Dnajb7 (DnaJ homolog subfamily B member 7) in Mus musculus [Q9QYI8]

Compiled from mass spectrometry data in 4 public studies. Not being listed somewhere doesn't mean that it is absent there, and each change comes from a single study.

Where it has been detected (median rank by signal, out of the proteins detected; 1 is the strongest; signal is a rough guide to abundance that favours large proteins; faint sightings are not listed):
* testis  rank 5200 of 8400 (1 study)

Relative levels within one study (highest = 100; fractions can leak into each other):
* dorsal spinal cord 100

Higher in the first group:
* lanifibranor (30 mg/kg, 21 days) vs vehicle — liver of female Lal-/- (lysosomal acid lipase-deficient) mice — 1.7× (n=4)

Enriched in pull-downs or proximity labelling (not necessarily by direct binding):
* astrocyte TurboID endfoot pull-down vs tdTomato control pull-down, both PBS-injected — streptavidin pull-downs of biotinylated proteins from isolated cortical blood vessels of adult mice with astrocyte-specific AAV expression — quantified only in TurboID PBS (n=3)

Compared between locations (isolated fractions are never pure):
* dorsal spinal cord vs dorsal root ganglia — Mus musculus — 3.2× lower (n=6)